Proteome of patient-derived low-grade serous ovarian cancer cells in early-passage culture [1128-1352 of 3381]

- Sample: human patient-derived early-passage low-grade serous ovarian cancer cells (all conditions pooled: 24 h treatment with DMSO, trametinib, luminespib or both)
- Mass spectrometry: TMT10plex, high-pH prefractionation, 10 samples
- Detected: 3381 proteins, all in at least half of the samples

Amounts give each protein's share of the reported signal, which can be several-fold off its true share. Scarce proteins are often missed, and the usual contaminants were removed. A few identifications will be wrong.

- Transformation/transcription domain-associated protein (TRRAP): 130 ppm
- Serine/arginine-rich splicing factor 11 (SRSF11): 130 ppm
- Probable ATP-dependent RNA helicase DDX47 (DDX47): 130 ppm
- Peroxisomal acyl-coenzyme A oxidase 1 (ACOX1): 130 ppm
- RNA-binding motif protein, X chromosome (RBMX/RBMXL1/RBMXL2): 130 ppm
- NHL repeat-containing protein 2 (NHLRC2): 130 ppm
- Nucleolar pre-ribosomal-associated protein 1 (URB1): 130 ppm
- DNA-directed RNA polymerase II subunit RPB1 (POLR2A): 130 ppm
- Nascent polypeptide-associated complex subunit alpha (NACA): 130 ppm
- Myosin phosphatase Rho-interacting protein (MPRIP): 130 ppm
- Gasdermin-D (GSDMD): 130 ppm
- Ribosomal biogenesis protein LAS1L (LAS1L): 130 ppm
- F-actin-capping protein subunit beta (CAPZB): 130 ppm
- Exosome complex component 10 (EXOSC10): 130 ppm
- Band 4.1-like protein 2 (EPB41L2): 130 ppm
- PDZ domain-containing protein GIPC1 (GIPC1): 130 ppm
- Testis-expressed protein 10 (TEX10): 130 ppm
- Mevalonate kinase (MVK): 130 ppm
- GPI-anchor transamidase (PIGK): 130 ppm
- Serine/threonine-protein phosphatase 4 regulatory subunit 1 (PPP4R1): 130 ppm
- Hepatocyte growth factor receptor (MET): 130 ppm
- Insulin-like growth factor 2 mRNA-binding protein 2 (IGF2BP2): 130 ppm
- 26S proteasome non-ATPase regulatory subunit 13 (PSMD13): 130 ppm
- Scaffold attachment factor B1 (SAFB): 130 ppm
- Caveolin-1 (CAV1): 130 ppm
- Phosphopentomutase (PGM2): 130 ppm
- eIF5-mimic protein 1 (BZW2): 130 ppm
- Small ribosomal subunit protein eS7 (RPS7): 130 ppm
- EH domain-binding protein 1-like protein 1 (EHBP1L1): 130 ppm
- Mitochondrial proton/calcium exchanger protein (LETM1): 130 ppm
- Switch-associated protein 70 (SWAP70): 130 ppm
- Helicase MOV-10 (MOV10): 130 ppm
- NADPH--cytochrome P450 reductase (POR): 130 ppm
- Striatin-3 (STRN3): 130 ppm
- 3'-5' RNA helicase YTHDC2 (YTHDC2): 130 ppm
- Mitogen-activated protein kinase 14 (MAPK14): 130 ppm
- E3 ubiquitin-protein ligase HECTD1 (HECTD1): 130 ppm
- Splicing factor Cactin (CACTIN): 130 ppm
- [Pyruvate dehydrogenase [acetyl-transferring]]-phosphatase 1, mitochondrial (PDP1): 130 ppm
- YTH domain-containing family protein 3 (YTHDF3): 130 ppm
- AP-2 complex subunit sigma (AP2S1): 130 ppm
- Superkiller complex protein 8 (SKIC8): 130 ppm
- CDK5 regulatory subunit-associated protein 3 (CDK5RAP3): 130 ppm
- Y-box-binding protein 1 (YBX1): 130 ppm
- Heterogeneous nuclear ribonucleoprotein H3 (HNRNPH3): 130 ppm
- Glucose 1,6-bisphosphate synthase (PGM2L1): 130 ppm
- DNA ligase 3 (LIG3): 130 ppm
- NIF3-like protein 1 (NIF3L1): 130 ppm
- Ubiquitin carboxyl-terminal hydrolase 48 (USP48): 130 ppm
- U3 small nucleolar RNA-associated protein 15 homolog (UTP15): 130 ppm
- Nucleolar protein 11 (NOL11): 130 ppm
- Nuclear factor NF-kappa-B p100 subunit (NFKB2): 130 ppm
- Caspase-8 (CASP8): 130 ppm
- Exportin-4 (XPO4): 130 ppm
- Ras-related protein Rab-25 (RAB25): 130 ppm
- Phosphatidylinositol-3-phosphatase SAC1 (SACM1L): 130 ppm
- Phosphoribosyl pyrophosphate synthase-associated protein 1 (PRPSAP1): 130 ppm
- Epithelial splicing regulatory protein 1 (ESRP1): 130 ppm
- STE20-like serine/threonine-protein kinase (SLK): 120 ppm
- E3 ubiquitin-protein ligase LRSAM1 (LRSAM1): 120 ppm
- Tumor susceptibility gene 101 protein (TSG101): 120 ppm
- Ethanolaminephosphotransferase 1 (SELENOI): 120 ppm
- Large ribosomal subunit protein mL45 (MRPL45): 120 ppm
- CTP synthase 2 (CTPS2): 120 ppm
- Large ribosomal subunit protein eL21 (RPL21): 120 ppm
- Protein furry homolog-like (FRYL): 120 ppm
- COP9 signalosome complex subunit 4 (COPS4): 120 ppm
- DNA polymerase delta catalytic subunit (POLD1): 120 ppm
- Death-inducer obliterator 1 (DIDO1): 120 ppm
- Large ribosomal subunit protein uL16m (MRPL16): 120 ppm
- Brefeldin A-inhibited guanine nucleotide-exchange protein 2 (ARFGEF2): 120 ppm
- Protein ELYS (AHCTF1): 120 ppm
- GRB10-interacting GYF protein 2 (GIGYF2): 120 ppm
- 2'-5'-oligoadenylate synthase 3 (OAS3): 120 ppm
- FAST kinase domain-containing protein 4 (TBRG4): 120 ppm
- Ras-related protein Rab-43 (RAB43): 120 ppm
- Superkiller complex protein 3 (SKIC3): 120 ppm
- Elongation factor Tu, mitochondrial (TUFM): 120 ppm
- Transcription intermediary factor 1-beta (TRIM28): 120 ppm
- Cohesin subunit SA-2 (STAG2): 120 ppm
- Guanine nucleotide-exchange factor SEC12 (PREB): 120 ppm
- Malectin (MLEC): 120 ppm
- Ribose-5-phosphate isomerase (RPIA): 120 ppm
- Poly(A) RNA polymerase, mitochondrial (MTPAP): 120 ppm
- FAST kinase domain-containing protein 2, mitochondrial (FASTKD2): 120 ppm
- Protein diaphanous homolog 3 (DIAPH3): 120 ppm
- Ceramide transfer protein (CERT1): 120 ppm
- Conserved oligomeric Golgi complex subunit 7 (COG7): 120 ppm
- Lysophosphatidylcholine acyltransferase 1 (LPCAT1): 120 ppm
- Tyrosine-protein phosphatase non-receptor type 23 (PTPN23): 120 ppm
- Rho guanine nucleotide exchange factor 16 (ARHGEF16): 120 ppm
- Nuclear pore complex protein Nup214 (NUP214): 120 ppm
- Nucleolar protein 10 (NOL10): 120 ppm
- Protein argonaute-2 (AGO2): 120 ppm
- YLP motif-containing protein 1 (YLPM1): 120 ppm
- Telomere-associated protein RIF1 (RIF1): 120 ppm
- Developmentally-regulated GTP-binding protein 2 (DRG2): 120 ppm
- Zinc phosphodiesterase ELAC protein 2 (ELAC2): 120 ppm
- N-terminal kinase-like protein (SCYL1): 120 ppm
- Exosome complex component RRP45 (EXOSC9): 120 ppm
- Tight junction protein 1 (TJP1): 120 ppm
- Small ribosomal subunit protein mS27 (MRPS27): 120 ppm
- Calcium/calmodulin-dependent protein kinase type II subunit gamma (CAMK2G): 120 ppm
- ATP-dependent RNA helicase DDX50 (DDX50): 120 ppm
- A-kinase anchor protein 9 (AKAP9): 110 ppm
- Translocation protein SEC63 homolog (SEC63): 110 ppm
- Volume-regulated anion channel subunit LRRC8A (LRRC8A): 110 ppm
- Integrator complex subunit 4 (INTS4): 110 ppm
- Beta-catenin-like protein 1 (CTNNBL1): 110 ppm
- FAD synthase (FLAD1): 110 ppm
- ESF1 homolog (ESF1): 110 ppm
- ADP-ribosylation factor-like protein 8B (ARL8B): 110 ppm
- WD repeat-containing protein 18 (WDR18): 110 ppm
- Casein kinase I isoform alpha-like (CSNK1A1L/CSNK1A1): 110 ppm
- Acetyl-coenzyme A synthetase, cytoplasmic (ACSS2): 110 ppm
- DnaJ homolog subfamily B member 1 (DNAJB1): 110 ppm
- FK506-binding protein 15 (FKBP15): 110 ppm
- Sorting and assembly machinery component 50 homolog (SAMM50): 110 ppm
- RNA 3'-terminal phosphate cyclase (RTCA): 110 ppm
- Acyl-coenzyme A thioesterase 9, mitochondrial (ACOT9): 110 ppm
- ATP-dependent 6-phosphofructokinase, muscle type (PFKM): 110 ppm
- Ubiquitin-like modifier-activating enzyme ATG7 (ATG7): 110 ppm
- Integrin beta-4 (ITGB4): 110 ppm
- Chaperone Ric-8A (RIC8A): 110 ppm
- 26S proteasome regulatory subunit 6A (PSMC3): 110 ppm
- Pseudouridylate synthase 7 homolog (PUS7): 110 ppm
- Calmodulin-3 (CALM3/CALM2/CALM1): 110 ppm
- E3 ubiquitin-protein ligase listerin (LTN1): 110 ppm
- Transmembrane protein 101 (TMEM101): 110 ppm
- Condensin-2 complex subunit G2 (NCAPG2): 110 ppm
- Branched-chain-amino-acid aminotransferase, mitochondrial (BCAT2): 110 ppm
- Oxysterol-binding protein-related protein 2 (OSBPL2): 110 ppm
- Large ribosomal subunit protein mL37 (MRPL37): 110 ppm
- Arf-GAP with coiled-coil, ANK repeat and PH domain-containing protein 2 (ACAP2): 110 ppm
- Aconitate hydratase, mitochondrial (ACO2): 110 ppm
- RNA-binding protein 26 (RBM26): 110 ppm
- Retinoic acid-induced protein 3 (GPRC5A): 110 ppm
- CD2-associated protein (CD2AP): 110 ppm
- Dynamin-1 (DNM1): 110 ppm
- Protein mono-ADP-ribosyltransferase PARP14 (PARP14): 110 ppm
- 26S proteasome regulatory subunit 6B (PSMC4): 110 ppm
- Serum paraoxonase/arylesterase 2 (PON2): 110 ppm
- Phosphoribosyl pyrophosphate synthase-associated protein 2 (PRPSAP2): 110 ppm
- Spondin-1 (SPON1): 110 ppm
- FYVE and coiled-coil domain-containing protein 1 (FYCO1): 110 ppm
- ELAV-like protein 1 (ELAVL1): 110 ppm
- Kinesin-like protein KIF20B (KIF20B): 110 ppm
- Septin-8 (SEPTIN8): 110 ppm
- Sulfate transporter (SLC26A2): 110 ppm
- Serine/threonine-protein phosphatase 5 (PPP5C): 110 ppm
- Proline-, glutamic acid- and leucine-rich protein 1 (PELP1): 110 ppm
- GDP-L-fucose synthase (GFUS): 110 ppm
- RNA polymerase-associated protein CTR9 homolog (CTR9): 110 ppm
- Pre-B-cell leukemia transcription factor-interacting protein 1 (PBXIP1): 110 ppm
- F-actin-uncapping protein LRRC16A (CARMIL1): 110 ppm
- Protein RER1 (RER1): 110 ppm
- Insulin-like growth factor 2 mRNA-binding protein 3 (IGF2BP3): 110 ppm
- Kinesin-like protein KIF11 (KIF11): 110 ppm
- Glutamate-rich WD repeat-containing protein 1 (GRWD1): 110 ppm
- Adipocyte plasma membrane-associated protein (APMAP): 110 ppm
- Enoyl-CoA hydratase, mitochondrial (ECHS1): 110 ppm
- U3 small nucleolar RNA-associated protein 18 homolog (UTP18): 110 ppm
- Ras-related protein Rab-5A (RAB5A): 110 ppm
- KH domain-containing, RNA-binding, signal transduction-associated protein 1 (KHDRBS1): 110 ppm
- Nucleotidyltransferase MB21D2 (MB21D2): 110 ppm
- Single-stranded DNA-binding protein, mitochondrial (SSBP1): 110 ppm
- Carnitine O-acetyltransferase (CRAT): 110 ppm
- Unconventional myosin-Vb (MYO5B): 110 ppm
- DnaJ homolog subfamily B member 11 (DNAJB11): 110 ppm
- 14-3-3 protein beta/alpha (YWHAB): 110 ppm
- Large ribosomal subunit protein mL65 (MRPS30): 110 ppm
- Peptidyl-prolyl cis-trans isomerase G (PPIG): 100 ppm
- Proteasome assembly chaperone 1 (PSMG1): 100 ppm
- Ribosomal RNA processing protein 1 homolog B (RRP1B): 100 ppm
- Metaxin-2 (MTX2): 100 ppm
- Guanine nucleotide-binding protein G(s) subunit alpha isoforms short (GNAS): 100 ppm
- WD repeat-containing protein 26 (WDR26): 100 ppm
- Protein ECT2 (ECT2): 100 ppm
- Tubulin-folding cofactor B (TBCB): 100 ppm
- Rho-related GTP-binding protein RhoG (RHOG): 100 ppm
- Fermitin family homolog 2 (FERMT2): 100 ppm
- Vesicular integral-membrane protein VIP36 (LMAN2): 100 ppm
- Cleavage and polyadenylation specificity factor subunit 1 (CPSF1): 100 ppm
- Annexin A6 (ANXA6): 100 ppm
- Replication factor C subunit 5 (RFC5): 100 ppm
- Amidophosphoribosyltransferase (PPAT): 100 ppm
- Solute carrier family 12 member 7 (SLC12A7): 100 ppm
- Ras-related protein Rab-3B (RAB3B): 100 ppm
- Telomere length regulation protein TEL2 homolog (TELO2): 100 ppm
- Outer mitochondrial transmembrane helix translocase (ATAD1): 100 ppm
- Protein MON2 homolog (MON2): 100 ppm
- Catenin delta-1 (CTNND1): 100 ppm
- Flotillin-2 (FLOT2): 100 ppm
- Dedicator of cytokinesis protein 9 (DOCK9): 100 ppm
- Unconventional myosin-XVIIIa (MYO18A): 100 ppm
- Beta-glucuronidase (GUSB): 100 ppm
- Small ribosomal subunit protein uS9 (RPS16): 100 ppm
- Dimethyladenosine transferase 2, mitochondrial (TFB2M): 100 ppm
- Tyrosine-protein kinase Lyn (LYN): 100 ppm
- Pre-mRNA-splicing factor ATP-dependent RNA helicase DHX16 (DHX16): 100 ppm
- Ubiquitin-like domain-containing CTD phosphatase 1 (UBLCP1): 100 ppm
- Nucleoredoxin (NXN): 100 ppm
- Major facilitator superfamily domain-containing protein 10 (MFSD10): 100 ppm
- Protein TASOR (TASOR): 99 ppm
- Unconventional myosin-IXb (MYO9B): 99 ppm
- Small nuclear ribonucleoprotein-associated protein N (SNRPN/SNRPB): 99 ppm
- Protein S100-A9 (S100A9): 99 ppm
- Caldesmon (CALD1): 99 ppm
- Dihydroxyacetone phosphate acyltransferase (GNPAT): 99 ppm
- Guanine nucleotide-binding protein G(i) subunit alpha-3 (GNAI3): 99 ppm
- Transmembrane emp24 domain-containing protein 5 (TMED5): 98 ppm
- SH3 domain-binding protein 4 (SH3BP4): 98 ppm
- DDB1- and CUL4-associated factor 1 (DCAF1): 98 ppm
- 1-phosphatidylinositol 4,5-bisphosphate phosphodiesterase gamma-1 (PLCG1): 98 ppm
- Tyrosine-protein kinase SYK (SYK): 98 ppm
- Zinc finger C3HC-type protein 1 (ZC3HC1): 98 ppm
- Tubulin-specific chaperone E (TBCE): 98 ppm
- Echinoderm microtubule-associated protein-like 2 (EML2): 97 ppm
- Monocarboxylate transporter 1 (SLC16A1): 97 ppm
- BolA-like protein 2 (BOLA2): 97 ppm
- DNA-directed RNA polymerase III subunit RPC1 (POLR3A): 97 ppm
- Acylglycerol kinase, mitochondrial (AGK): 97 ppm
- Synaptic vesicle membrane protein VAT-1 homolog (VAT1): 96 ppm
- Caprin-1 (CAPRIN1): 96 ppm
- HBS1-like protein (HBS1L): 96 ppm